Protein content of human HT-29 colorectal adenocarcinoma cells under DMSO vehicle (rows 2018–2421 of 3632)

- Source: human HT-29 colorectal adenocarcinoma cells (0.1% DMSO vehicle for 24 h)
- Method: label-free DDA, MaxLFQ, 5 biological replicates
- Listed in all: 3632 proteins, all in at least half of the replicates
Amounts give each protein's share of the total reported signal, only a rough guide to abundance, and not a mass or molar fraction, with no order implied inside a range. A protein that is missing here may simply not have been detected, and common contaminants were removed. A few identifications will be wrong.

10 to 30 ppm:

| Symbol | Accession | Description |
| --- | --- | --- |
| A8K900 | A8K900 | Mitochondrial GTPase 1 |
| A8QI98 | A8QI98 | Exosome complex exonuclease RRP44 |
| AARS2 | Q5JTZ9 | Alanine--tRNA ligase, mitochondrial |
| ABCC1 | P33527 | Multidrug resistance-associated protein 1 |
| ABHD14B | Q96IU4 | Putative protein-lysine deacylase ABHD14B |
| ABRACL | Q9P1F3 | Costars family protein ABRACL |
| ACADM | P11310 | Medium-chain specific acyl-CoA dehydrogenase, mitochondrial |
| ACAT2 | Q9BWD1 | Acetyl-CoA acetyltransferase, cytosolic |
| ACOT1 | Q86TX2 | Acyl-coenzyme A thioesterase 1 |
| ACOT7 | O00154 | Cytosolic acyl coenzyme A thioester hydrolase |
| ACOT9 | Q9Y305 | Acyl-coenzyme A thioesterase 9, mitochondrial |
| ACSF3 | Q4G176 | Malonate--CoA ligase ACSF3, mitochondrial |
| ADAM10 | O14672 | Disintegrin and metalloproteinase domain-containing protein 10 |
| ADAM9 | Q13443 | Disintegrin and metalloproteinase domain-containing protein 9 |
| ADRA2A | P08913 | Alpha-2A adrenergic receptor |
| AGPAT1 | Q99943 | 1-acyl-sn-glycerol-3-phosphate acyltransferase alpha |
| AK1 | P00568 | Adenylate kinase isoenzyme 1 |
| AK3 | Q9UIJ7 | GTP:AMP phosphotransferase AK3, mitochondrial |
| ALDH16A1 | Q8IZ83 | Aldehyde dehydrogenase family 16 member A1 |
| ALG10 | Q5BKT4 | Dol-P-Glc:Glc(2)Man(9)GlcNAc(2)-PP-Dol alpha-1,2-glucosyltransferase |
| ALG12 | Q9BV10 | Dol-P-Man:Man(7)GlcNAc(2)-PP-Dol alpha-1,6-mannosyltransferase |
| ALG6 | Q9Y672 | Dolichyl pyrophosphate Man9GlcNAc2 alpha-1,3-glucosyltransferase |
| AMFR | Q9UKV5 | E3 ubiquitin-protein ligase AMFR |
| ANO10 | Q9NW15 | Anoctamin-10 |
| ANP32E | Q9BTT0 | Acidic leucine-rich nuclear phosphoprotein 32 family member E |
| ANXA3 | P12429 | Annexin A3 |
| AP1B1 | Q10567 | AP-1 complex subunit beta-1 |
| AP1G1 | O43747 | AP-1 complex subunit gamma-1 |
| AP1S1 | P61966 | AP-1 complex subunit sigma-1A |
| AP2S1 | P53680 | AP-2 complex subunit sigma |
| APH1A | Q96BI3 | Gamma-secretase subunit APH-1A |
| APOO | Q9BUR5 | MICOS complex subunit MIC26 |
| APP | P05067 | Amyloid-beta precursor protein |
| AQP5 | P55064 | Aquaporin-5 |
| ARFGEF1 | Q9Y6D6 | Brefeldin A-inhibited guanine nucleotide-exchange protein 1 |
| ARHGDIB | P52566 | Rho GDP-dissociation inhibitor 2 |
| ARHGEF1 | Q92888 | Rho guanine nucleotide exchange factor 1 |
| ATP11A | P98196 | Phospholipid-transporting ATPase IH |
| ATP5MJ | P56378 | ATP synthase F(0) complex subunit j, mitochondrial |
| ATP6V0D1 | P61421 | V-type proton ATPase subunit d 1 |
| ATP6V1G1 | O75348 | V-type proton ATPase subunit G 1 |
| ATRX | P46100 | Transcriptional regulator ATRX |
| AURKA | O14965 | Aurora kinase A |
| B3GALT6 | Q96L58 | Beta-1,3-galactosyltransferase 6 |
| B3GAT3 | O94766 | Galactosylgalactosylxylosylprotein 3-beta-glucuronosyltransferase 3 |
| B4DJ38 | B4DJ38 | Pentatricopeptide repeat-containing protein 1, mitochondrial |
| B4DYR6 | B4DYR6 | Dynamin-1-like protein |
| B4DZE5 | B4DZE5 | DNA-directed RNA polymerase |
| BCAT2 | O15382 | Branched-chain-amino-acid aminotransferase, mitochondrial |
| BCCIP | Q9P287 | BRCA2 and CDKN1A-interacting protein |
| BET1 | O15155 | BET1 homolog |
| BLVRB | P30043 | Flavin reductase (NADPH) |
| BOLA2 | Q9H3K6 | BolA-like protein 2 |
| BZW1 | Q7L1Q6 | eIF5-mimic protein 2 |
| C8orf33 | Q9H7E9 | UPF0488 protein C8orf33 |
| CAMLG | P49069 | Guided entry of tail-anchored proteins factor CAMLG |
| CAPZA2 | P47755 | F-actin-capping protein subunit alpha-2 |
| CARS2 | Q9HA77 | Probable cysteine--tRNA ligase, mitochondrial |
| CASZ1 | Q86V15 | Zinc finger protein castor homolog 1 |
| CCDC12 | Q8WUD4 | Coiled-coil domain-containing protein 12 |
| CCDC127 | Q96BQ5 | Coiled-coil domain-containing protein 127 |
| CCDC51 | Q96ER9 | Mitochondrial potassium channel |
| CCDC59 | Q9P031 | Thyroid transcription factor 1-associated protein 26 |
| CCDC6 | Q05CP8 | CCDC6 protein |
| CD9 | P21926 | CD9 antigen |
| CDC42BPA | Q5VT25 | Serine/threonine-protein kinase MRCK alpha |
| CDK11B | P21127 | Cyclin-dependent kinase 11B |
| CEMIP | Q8WUJ3 | Cell migration-inducing and hyaluronan-binding protein |
| CEPT1 | Q9Y6K0 | Choline/ethanolaminephosphotransferase 1 |
| CHD2 | O14647 | Chromodomain-helicase-DNA-binding protein 2 |
| CHD3 | Q12873 | Chromodomain-helicase-DNA-binding protein 3 |
| CKS1B | P61024 | Cyclin-dependent kinases regulatory subunit 1 |
| CLPP | Q16740 | ATP-dependent Clp protease proteolytic subunit, mitochondrial |
| CNOT1 | A5YKK6 | CCR4-NOT transcription complex subunit 1 |
| COPZ1 | P61923 | Coatomer subunit zeta-1 |
| COQ5 | Q5HYK3 | 2-methoxy-6-polyprenyl-1,4-benzoquinol methylase, mitochondrial |
| COX6B1 | P14854 | Cytochrome c oxidase subunit 6B1 |
| CPOX | P36551 | Oxygen-dependent coproporphyrinogen-III oxidase, mitochondrial |
| CRKL | P46109 | Crk-like protein |
| CSNK2B | P67870 | Casein kinase II subunit beta |
| CSTF2 | P33240 | Cleavage stimulation factor subunit 2 |
| CUL2 | Q13617 | Cullin-2 |
| CUL3 | Q13618 | Cullin-3 |
| D7RF68 | D7RF68 | non-specific serine/threonine protein kinase |
| DBN1 | Q16643 | Drebrin |
| DCTN4 | Q9UJW0 | Dynactin subunit 4 |
| DDX19A | Q9NUU7 | ATP-dependent RNA helicase DDX19A |
| DDX42 | Q86XP3 | ATP-dependent RNA helicase DDX42 |
| DEGS1 | O15121 | Sphingolipid delta(4)-desaturase DES1 |
| DHX37 | Q8IY37 | Probable ATP-dependent RNA helicase DHX37 |
| DNAJB6 | O75190 | DnaJ homolog subfamily B member 6 |
| DNAJC10 | Q8IXB1 | DnaJ homolog subfamily C member 10 |
| DNAJC13 | O75165 | DnaJ homolog subfamily C member 13 |
| DNAJC7 | Q99615 | DnaJ homolog subfamily C member 7 |
| DPF2 | Q92785 | Zinc finger protein ubi-d4 |
| DYNC1LI2 | O43237 | Cytoplasmic dynein 1 light intermediate chain 2 |
| EARS2 | Q5JPH6 | Nondiscriminating glutamyl-tRNA synthetase EARS2, mitochondrial |
| EED | O75530 | Polycomb protein EED |
| EEFSEC | P57772 | Selenocysteine-specific elongation factor |
| EHD1 | Q9H4M9 | EH domain-containing protein 1 |
| EHHADH | Q08426 | Peroxisomal bifunctional enzyme |
| EIF3G | O75821 | Eukaryotic translation initiation factor 3 subunit G |
| EIF3I | Q13347 | Eukaryotic translation initiation factor 3 subunit I |
| EIF3J | O75822 | Eukaryotic translation initiation factor 3 subunit J |
| EIF4G3 | O43432 | Eukaryotic translation initiation factor 4 gamma 3 |
| ENAH | Q8N8S7 | Protein enabled homolog |
| EPB41 | P11171 | Protein 4.1 |
| EPB41L5 | Q9HCM4 | Band 4.1-like protein 5 |
| ERAL1 | O75616 | GTPase Era, mitochondrial |
| ERAP2 | Q6P179 | Endoplasmic reticulum aminopeptidase 2 |
| ETF1 | P62495 | Eukaryotic peptide chain release factor subunit 1 |
| F8W031 | F8W031 | DUF3456 domain-containing protein |
| FABP5 | Q01469 | Fatty acid-binding protein 5 |
| FAM136A | Q96C01 | Protein FAM136A |
| FAM32A | Q9Y421 | Protein FAM32A |
| FAM91A1 | Q658Y4 | Protein FAM91A1 |
| FCF1 | Q9Y324 | rRNA-processing protein FCF1 homolog |
| FERMT1 | Q9BQL6 | Fermitin family homolog 1 |
| FIP1L1 | Q6UN15 | Pre-mRNA 3'-end-processing factor FIP1 |
| FITM2 | Q8N6M3 | Acyl-coenzyme A diphosphatase FITM2 |
| FLOT2 | Q14254 | Flotillin-2 |
| FMC1 | Q96HJ9 | Protein FMC1 homolog |
| FNDC3B | Q53EP0 | Fibronectin type III domain-containing protein 3B |
| FYTTD1 | Q96QD9 | UAP56-interacting factor |
| GATD3 | P0DPI2 | Glutamine amidotransferase-like class 1 domain-containing protein 3, mitochondrial |
| GFUS | Q13630 | GDP-L-fucose synthase |
| GLRX3 | O76003 | Glutaredoxin-3 |
| GMPS | P49915 | GMP synthase [glutamine-hydrolyzing] |
| GOLPH3L | Q9H4A5 | Golgi phosphoprotein 3-like |
| GOSR1 | O95249 | Golgi SNAP receptor complex member 1 |
| GOT1 | P17174 | Aspartate aminotransferase, cytoplasmic |
| GPATCH4 | Q5T3I0 | G patch domain-containing protein 4 |
| GPRC5C | Q9NQ84 | G-protein coupled receptor family C group 5 member C |
| GPT2 | Q8TD30 | Alanine aminotransferase 2 |
| GRWD1 | Q9BQ67 | Glutamate-rich WD repeat-containing protein 1 |
| GTF3C1 | Q12789 | General transcription factor 3C polypeptide 1 |
| GTPBP10 | A4D1E9 | GTP-binding protein 10 |
| GYS1 | P13807 | Glycogen [starch] synthase, muscle |
| HARS1 | P12081 | Histidine--tRNA ligase, cytoplasmic |
| HAX1 | O00165 | HCLS1-associated protein X-1 |
| HBS1L | Q9Y450 | HBS1-like protein |
| HDAC2 | Q92769 | Histone deacetylase 2 |
| HDHD3 | Q9BSH5 | Haloacid dehalogenase-like hydrolase domain-containing protein 3 |
| HELLS | Q9NRZ9 | Lymphoid-specific helicase |
| HEXB | P07686 | Beta-hexosaminidase subunit beta |
| HIBCH | Q6NVY1 | 3-hydroxyisobutyryl-CoA hydrolase, mitochondrial |
| HIGD1A | Q9Y241 | HIG1 domain family member 1A, mitochondrial |
| HPDL | Q96IR7 | 4-hydroxyphenylpyruvate dioxygenase-like protein |
| HS2ST1 | Q7LGA3 | Heparan sulfate 2-O-sulfotransferase 1 |
| HTRA2 | O43464 | Serine protease HTRA2, mitochondrial |
| HZGJ | Q86YQ0 | Dynein axonemal assembly factor 10 |
| IBA57 | Q5T440 | Iron-sulfur cluster assembly factor IBA57, mitochondrial |
| IDI1 | Q13907 | Isopentenyl-diphosphate Delta-isomerase 1 |
| INF2 | Q27J81 | Inverted formin-2 |
| IPO4 | Q8TEX9 | Importin-4 |
| IPO5 | O00410 | Importin-5 |
| IRF2 | P14316 | Interferon regulatory factor 2 |
| IWS1 | Q96ST2 | Protein IWS1 homolog |
| JAGN1 | Q8N5M9 | Protein jagunal homolog 1 |
| JUNB | P17275 | Transcription factor JunB |
| KIAA1033 | B7ZKT9 | KIAA1033 protein |
| KIF2A | O00139 | Kinesin-like protein KIF2A |
| KIN | O60870 | DNA/RNA-binding protein KIN17 |
| L2HGDH | Q9H9P8 | L-2-hydroxyglutarate dehydrogenase, mitochondrial |
| LARS2 | Q15031 | Leucine--tRNA ligase, mitochondrial |
| LAS1L | Q9Y4W2 | Ribosomal biogenesis protein LAS1L |
| LCN2 | P80188 | Neutrophil gelatinase-associated lipocalin |
| LDAH | Q9H6V9 | Lipid droplet-associated hydrolase |
| LEMD3 | Q9Y2U8 | Inner nuclear membrane protein Man1 |
| LIPE | Q05469 | Hormone-sensitive lipase |
| LLGL2 | Q6P1M3 | LLGL scribble cell polarity complex component 2 |
| LNPK | Q9C0E8 | Endoplasmic reticulum junction formation protein lunapark |
| LYPLA1 | O75608 | Acyl-protein thioesterase 1 |
| MACF1 | Q9UPN3 | Microtubule-actin cross-linking factor 1, isoforms 1/2/3/4/5 |
| MACROD1 | Q9BQ69 | ADP-ribose glycohydrolase MACROD1 |
| MAFF | Q9ULX9 | Transcription factor MafF |
| MAIP1 | Q8WWC4 | m-AAA protease-interacting protein 1, mitochondrial |
| MAN1B1 | Q9UKM7 | Endoplasmic reticulum mannosyl-oligosaccharide 1,2-alpha-mannosidase |
| MAOB | P27338 | Amine oxidase [flavin-containing] B |
| MAP2K1 | Q02750 | Dual specificity mitogen-activated protein kinase kinase 1 |
| MAP2K2 | P36507 | Dual specificity mitogen-activated protein kinase kinase 2 |
| MAP4 | P27816 | Microtubule-associated protein 4 |
| MAPK1 | P28482 | Mitogen-activated protein kinase 1 |
| MAT2B | Q9NZL9 | Methionine adenosyltransferase 2 subunit beta |
| MAX | P61244 | Protein max |
| ME1 | P48163 | NADP-dependent malic enzyme |
| MET | P08581 | Hepatocyte growth factor receptor |
| METAP2 | P50579 | Methionine aminopeptidase 2 |
| METTL15 | A6NJ78 | 12S rRNA N(4)-cytidine methyltransferase METTL15 |
| MIPEP | Q99797 | Mitochondrial intermediate peptidase |
| MITD1 | Q8WV92 | MIT domain-containing protein 1 |
| MLF2 | Q15773 | Myeloid leukemia factor 2 |
| MLLT6 | P55198 | Protein AF-17 |
| MPHOSPH10 | O00566 | U3 small nucleolar ribonucleoprotein protein MPP10 |
| MRE11 | P49959 | Double-strand break repair protein MRE11 |
| MRM3 | Q9HC36 | rRNA methyltransferase 3, mitochondrial |
| MRPS10 | P82664 | Small ribosomal subunit protein uS10m |
| MRPS6 | P82932 | Small ribosomal subunit protein bS6m |
| MSH6 | P52701 | DNA mismatch repair protein Msh6 |
| MTHFD2 | P13995 | Bifunctional methylenetetrahydrofolate dehydrogenase/cyclohydrolase, mitochondrial |
| MTOR | P42345 | Serine/threonine-protein kinase mTOR |
| MUC5AC | P98088 | Mucin-5AC |
| MX1 | P20591 | Interferon-induced GTP-binding protein Mx1 |
| MYO5B | Q9ULV0 | Unconventional myosin-Vb |
| NANS | Q9NR45 | N-acetylneuraminate-9-phosphate synthase |
| NDUFA2 | O43678 | NADH dehydrogenase [ubiquinone] 1 alpha subcomplex subunit 2 |
| NDUFAF3 | Q9BU61 | NADH dehydrogenase [ubiquinone] 1 alpha subcomplex assembly factor 3 |
| NDUFAF4 | Q9P032 | NADH dehydrogenase [ubiquinone] 1 alpha subcomplex assembly factor 4 |
| NDUFAF6 | Q330K2 | NADH dehydrogenase (ubiquinone) complex I, assembly factor 6 |
| NDUFC2 | O95298 | NADH dehydrogenase [ubiquinone] 1 subunit C2 |
| NDUFS3 | O75489 | NADH dehydrogenase [ubiquinone] iron-sulfur protein 3, mitochondrial |
| NDUFS4 | O43181 | NADH dehydrogenase [ubiquinone] iron-sulfur protein 4, mitochondrial |
| NEMP1 | O14524 | Nuclear envelope integral membrane protein 1 |
| NFKB1 | P19838 | Nuclear factor NF-kappa-B p105 subunit |
| NGDN | Q8NEJ9 | Neuroguidin |
| NLE1 | Q9NVX2 | Notchless protein homolog 1 |
| NOA1 | Q8NC60 | Nitric oxide-associated protein 1 |
| NOP14 | P78316 | Nucleolar protein 14 |
| NTPCR | Q9BSD7 | Cancer-related nucleoside-triphosphatase |
| NUP133 | Q8WUM0 | Nuclear pore complex protein Nup133 |
| NUP160 | Q12769 | Nuclear pore complex protein Nup160 |
| NUP188 | Q5SRE5 | Nucleoporin NUP188 |
| NUP98 | P52948 | Nuclear pore complex protein Nup98-Nup96 |
| OAS1 | P00973 | 2'-5'-oligoadenylate synthase 1 |
| OK/KNS-cl.6 | Q8NI62 | Ribosomal protein S2 |
| PAK2 | Q13177 | Serine/threonine-protein kinase PAK 2 |
| PARP12 | Q9H0J9 | Protein mono-ADP-ribosyltransferase PARP12 |
| PCCB | P05166 | Propionyl-CoA carboxylase beta chain, mitochondrial |
| PCYT2 | Q99447 | Ethanolamine-phosphate cytidylyltransferase |
| PDLIM1 | O00151 | PDZ and LIM domain protein 1 |
| PDPR | Q8NCN5 | Pyruvate dehydrogenase phosphatase regulatory subunit, mitochondrial |
| PEX11A | O75192 | Peroxisomal membrane protein 11A |
| PEX12 | O00623 | Peroxisome assembly protein 12 |
| PFDN1 | O60925 | Prefoldin subunit 1 |
| PFDN2 | Q9UHV9 | Prefoldin subunit 2 |
| PHGDH | O43175 | D-3-phosphoglycerate dehydrogenase |
| PIGG | Q5H8A4 | GPI ethanolamine phosphate transferase 2, catalytic subunit |
| PIGW | Q7Z7B1 | Glucosaminyl-phosphatidylinositol-acyltransferase PIGW |
| PIK3C2A | O00443 | Phosphatidylinositol 4-phosphate 3-kinase C2 domain-containing subunit alpha |
| PKN2 | Q16513 | Serine/threonine-protein kinase N2 |
| PKP2 | Q99959 | Plakophilin-2 |
| PLCB3 | Q01970 | 1-phosphatidylinositol 4,5-bisphosphate phosphodiesterase beta-3 |
| PLOD1 | Q02809 | Procollagen-lysine,2-oxoglutarate 5-dioxygenase 1 |
| PLPP2 | O43688 | Phospholipid phosphatase 2 |
| PLS1 | Q14651 | Plastin-1 |
| PLXNB2 | O15031 | Plexin-B2 |
| PML | P29590 | Protein PML |
| PNKD | Q8N490 | Probable thioesterase PNKD |
| PNO1 | Q9NRX1 | RNA-binding protein PNO1 |
| POLD1 | P28340 | DNA polymerase delta catalytic subunit |
| POLR2H | P52434 | DNA-directed RNA polymerases I, II, and III subunit RPABC3 |
| POLR2L | P62875 | DNA-directed RNA polymerases I, II, and III subunit RPABC5 |
| PON2 | Q15165 | Serum paraoxonase/arylesterase 2 |
| POTEE | Q6S8J3 | POTE ankyrin domain family member E |
| POU2F3 | Q9UKI9 | POU domain, class 2, transcription factor 3 |
| PPFIA1 | Q13136 | Liprin-alpha-1 |
| PPP1R10 | Q96QC0 | Serine/threonine-protein phosphatase 1 regulatory subunit 10 |
| PPP1R7 | Q15435 | Protein phosphatase 1 regulatory subunit 7 |
| PPP2R2A | P63151 | Serine/threonine-protein phosphatase 2A 55 kDa regulatory subunit B alpha isoform |
| PPT1 | P50897 | Palmitoyl-protein thioesterase 1 |
| PRKCA | P17252 | Protein kinase C alpha type |
| PRKCD | Q05655 | Protein kinase C delta type |
| PRPF3 | O43395 | U4/U6 small nuclear ribonucleoprotein Prp3 |
| PRPS1 | P60891 | Ribose-phosphate pyrophosphokinase 1 |
| PRRC2A | P48634 | Protein PRRC2A |
| PRRC2C | Q9Y520 | Protein PRRC2C |
| PSAT1 | Q9Y617 | Phosphoserine aminotransferase |
| PSEN1 | P49768 | Presenilin-1 |
| PSMA2 | P25787 | Proteasome subunit alpha type-2 |
| PSMA4 | P25789 | Proteasome subunit alpha type-4 |
| PSMB6 | P28072 | Proteasome subunit beta type-6 |
| PSMC1 | P62191 | 26S proteasome regulatory subunit 4 |
| PSMC2 | P35998 | 26S proteasome regulatory subunit 7 |
| PSMC4 | P43686 | 26S proteasome regulatory subunit 6B |
| PSMC5 | P62195 | 26S proteasome regulatory subunit 8 |
| PSMC6 | P62333 | 26S proteasome regulatory subunit 10B |
| PSMD11 | O00231 | 26S proteasome non-ATPase regulatory subunit 11 |
| PSMD12 | O00232 | 26S proteasome non-ATPase regulatory subunit 12 |
| PSMD7 | P51665 | 26S proteasome non-ATPase regulatory subunit 7 |
| PSME1 | Q06323 | Proteasome activator complex subunit 1 |
| PTK2 | Q05397 | Focal adhesion kinase 1 |
| PUM1 | Q14671 | Pumilio homolog 1 |
| PURA | Q00577 | Transcriptional activator protein Pur-alpha |
| RAB20 | Q9NX57 | Ras-related protein Rab-20 |
| RABL3 | Q5HYI8 | Rab-like protein 3 |
| RANGAP1 | P46060 | Ran GTPase-activating protein 1 |
| RAP2C | Q9Y3L5 | Ras-related protein Rap-2c |
| RARS2 | Q5T160 | Probable arginine--tRNA ligase, mitochondrial |
| RBBP7 | Q16576 | Histone-binding protein RBBP7 |
| RBM15 | Q96T37 | RNA-binding protein 15 |
| RBM15B | Q8NDT2 | Putative RNA-binding protein 15B |
| RBM17 | Q96I25 | Splicing factor 45 |
| RBM4 | Q9BWF3 | RNA-binding protein 4 |
| RBM47 | A0AV96 | RNA-binding protein 47 |
| RBX1 | P62877 | E3 ubiquitin-protein ligase RBX1 |
| RCE1 | Q9Y256 | CAAX prenyl protease 2 |
| RELA | Q04206 | Transcription factor p65 |
| RETREG3 | Q86VR2 | Reticulophagy regulator 3 |
| RETSAT | Q6NUM9 | All-trans-retinol 13,14-reductase |
| REXO2 | Q9Y3B8 | Oligoribonuclease, mitochondrial |
| RFC2 | P35250 | Replication factor C subunit 2 |
| RFC3 | P40938 | Replication factor C subunit 3 |
| RHOC | P08134 | Rho-related GTP-binding protein RhoC |
| RHOT1 | Q8IXI2 | Mitochondrial Rho GTPase 1 |
| RNH1 | P13489 | Ribonuclease inhibitor |
| RPP30 | P78346 | Ribonuclease P protein subunit p30 |
| RPRD1B | Q9NQG5 | Regulation of nuclear pre-mRNA domain-containing protein 1B |
| RPUSD4 | Q96CM3 | Pseudouridylate synthase RPUSD4, mitochondrial |
| RRAS | P10301 | Ras-related protein R-Ras |
| RRP7A | Q9Y3A4 | Ribosomal RNA-processing protein 7 homolog A |
| RSRC2 | Q7L4I2 | Arginine/serine-rich coiled-coil protein 2 |
| RTF2 | Q9BY42 | Replication termination factor 2 |
| SAP130 | Q9H0E3 | Histone deacetylase complex subunit SAP130 |
| SARG | Q9BW04 | Specifically androgen-regulated gene protein |
| SCARB2 | Q14108 | Lysosome membrane protein 2 |
| SCO2 | O43819 | Protein SCO2 homolog, mitochondrial |
| SDF4 | Q9BRK5 | 45 kDa calcium-binding protein |
| SDHD | O14521 | Succinate dehydrogenase [ubiquinone] cytochrome b small subunit, mitochondrial |
| SEC16A | O15027 | Protein transport protein Sec16A |
| SEC23IP | Q9Y6Y8 | SEC23-interacting protein |
| SEC31A | O94979 | Protein transport protein Sec31A |
| SEPTIN11 | Q9NVA2 | Septin-11 |
| SERPINB6 | P35237 | Serpin B6 |
| SF3A3 | Q12874 | Splicing factor 3A subunit 3 |
| SFXN2 | Q96NB2 | Sideroflexin-2 |
| SFXN5 | Q8TD22 | Sideroflexin-5 |
| SIN3A | Q96ST3 | Paired amphipathic helix protein Sin3a |
| SLC18B1 | Q6NT16 | MFS-type transporter SLC18B1 |
| SLC25A20 | O43772 | Mitochondrial carnitine/acylcarnitine carrier protein |
| SLC29A1 | Q99808 | Equilibrative nucleoside transporter 1 |
| SLC35A4 | L0R6Q1 | SLC35A4 upstream open reading frame protein |
| SLC37A4 | O43826 | Glucose-6-phosphate exchanger SLC37A4 |
| SLC4A7 | Q9Y6M7 | Sodium bicarbonate cotransporter 3 |
| SMARCA1 | P28370 | SWI/SNF-related matrix-associated actin-dependent regulator of chromatin subfamily A member 1 |
| SMARCB1 | Q12824 | SWI/SNF-related matrix-associated actin-dependent regulator of chromatin subfamily B member 1 |
| SMARCC2 | Q8TAQ2 | SWI/SNF complex subunit SMARCC2 |
| SNAP29 | O95721 | Synaptosomal-associated protein 29 |
| SNRPB | P14678 | Small nuclear ribonucleoprotein-associated proteins B and B' |
| SNX5 | Q9Y5X3 | Sorting nexin-5 |
| SPINT1 | O43278 | Kunitz-type protease inhibitor 1 |
| SRFBP1 | Q8NEF9 | Serum response factor-binding protein 1 |
| SRPK2 | P78362 | SRSF protein kinase 2 |
| SRSF11 | Q05519 | Serine/arginine-rich splicing factor 11 |
| SRSF8 | Q9BRL6 | Serine/arginine-rich splicing factor 8 |
| ST13 | P50502 | Hsc70-interacting protein |
| STIM1 | Q13586 | Stromal interaction molecule 1 |
| STK26 | Q9P289 | Serine/threonine-protein kinase 26 |
| STX4 | Q12846 | Syntaxin-4 |
| STXBP3 | O00186 | Syntaxin-binding protein 3 |
| SUCLG2 | Q96I99 | Succinate--CoA ligase [GDP-forming] subunit beta, mitochondrial |
| SULT2B1 | O00204 | Sulfotransferase 2B1 |
| SUZ12 | Q15022 | Polycomb protein SUZ12 |
| TATDN1 | Q6P1N9 | Deoxyribonuclease TATDN1 |
| TBC1D15 | Q8TC07 | TBC1 domain family member 15 |
| TBCD | Q9BTW9 | Tubulin-specific chaperone D |
| TCIRG1 | Q13488 | V-type proton ATPase 116 kDa subunit a 3 |
| TFPI | P10646 | Tissue factor pathway inhibitor |
| TIMM29 | Q9BSF4 | Mitochondrial import inner membrane translocase subunit Tim29 |
| TINAGL1 | Q9GZM7 | Tubulointerstitial nephritis antigen-like |
| TMC4 | Q7Z404 | Voltage-gated chloride channel TMC4 |
| TMEM101 | Q96IK0 | Transmembrane protein 101 |
| TMEM160 | Q9NX00 | Transmembrane protein 160 |
| TMEM209 | Q96SK2 | Transmembrane protein 209 |
| TMEM223 | A0PJW6 | Transmembrane protein 223 |
| TMEM230 | Q96A57 | Transmembrane protein 230 |
| TMEM63A | O94886 | Mechanosensitive cation channel TMEM63A |
| TMEM68 | Q96MH6 | DGAT1/2-independent enzyme synthesizing storage lipids |
| TMSB4X | P62328 | Thymosin beta-4 |
| TNPO1 | Q92973 | Transportin-1 |
| TOE1 | Q96GM8 | Target of EGR1 protein 1 |
| TOLLIP | Q9H0E2 | Toll-interacting protein |
| TOM1 | O60784 | Target of Myb1 membrane trafficking protein |
| TOR4A | Q9NXH8 | Torsin-4A |
| TRAP1 | Q9BV61 | Heat shock protein 75 kDa, mitochondrial |
| TRMT112 | Q9UI30 | Multifunctional methyltransferase subunit TRM112-like protein |
| TRMT61A | Q96FX7 | tRNA (adenine(58)-N(1))-methyltransferase catalytic subunit TRMT61A |
| TRPM7 | Q96QT4 | Transient receptor potential cation channel subfamily M member 7 |
| TSG101 | Q99816 | Tumor susceptibility gene 101 protein |
| TWF2 | Q6IBS0 | Twinfilin-2 |
| TXLNA | P40222 | Alpha-taxilin |
| TXNL1 | O43396 | Thioredoxin-like protein 1 |
| UBE2L3 | P68036 | Ubiquitin-conjugating enzyme E2 L3 |
| UFD1 | Q92890 | Ubiquitin recognition factor in ER-associated degradation protein 1 |
| UFSP2 | Q9NUQ7 | Ufm1-specific protease 2 |
| UHRF1 | Q96T88 | E3 ubiquitin-protein ligase UHRF1 |
| UQCRH | P07919 | Cytochrome b-c1 complex subunit 6, mitochondrial |
| URB1 | O60287 | Nucleolar pre-ribosomal-associated protein 1 |
| URB2 | Q14146 | Unhealthy ribosome biogenesis protein 2 homolog |
| USF2 | Q15853 | Upstream stimulatory factor 2 |
| UTP3 | Q9NQZ2 | Something about silencing protein 10 |
| UTP6 | Q9NYH9 | U3 small nucleolar RNA-associated protein 6 homolog |
| VPS4B | O75351 | Vacuolar protein sorting-associated protein 4B |
| VWA8 | A3KMH1 | von Willebrand factor A domain-containing protein 8 |
| WDR74 | Q6RFH5 | WD repeat-containing protein 74 |
| XAB2 | Q9HCS7 | Pre-mRNA-splicing factor SYF1 |
| XPO5 | Q9HAV4 | Exportin-5 |
| YIPF4 | Q9BSR8 | Protein YIPF4 |
| ZDHHC20 | Q5W0Z9 | Palmitoyltransferase ZDHHC20 |
| ZMYND11 | Q15326 | Zinc finger MYND domain-containing protein 11 |
| ZNF148 | Q9UQR1 | Zinc finger protein 148 |
| ZNF316 | A6NFI3 | Zinc finger protein 316 |
| ZNF592 | Q92610 | Zinc finger protein 592 |
| ZNF687 | Q8N1G0 | Zinc finger protein 687 |
| ZNF768 | Q9H5H4 | Zinc finger protein 768 |